TGGT1_270240, MAG1 protein, Toxoplasma gondii

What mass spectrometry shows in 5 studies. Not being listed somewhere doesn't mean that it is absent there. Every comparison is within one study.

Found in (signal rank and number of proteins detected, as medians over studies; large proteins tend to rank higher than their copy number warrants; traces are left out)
tachyzoites — #390 of 4400 (3 studies, 250 to 650)

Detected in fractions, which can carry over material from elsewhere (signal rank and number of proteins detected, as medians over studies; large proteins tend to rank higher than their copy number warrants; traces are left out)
tachyzoites, exosomes — #61 of 320 (1 study)
tachyzoites, secreted proteins — #110 of 610 (1 study)
tachyzoites, vesicle-depleted supernatant — #150 of 510 (1 study)

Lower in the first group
RNA-binding-deficient TgPRO mutant vs wild-type TgPRO, both at ambient 21% oxygen, in Toxoplasma gondii tachyzoites (RH dKU80 background) complemented with TgPRO, grown in human fibroblasts and isolated: 1.8x (n=3)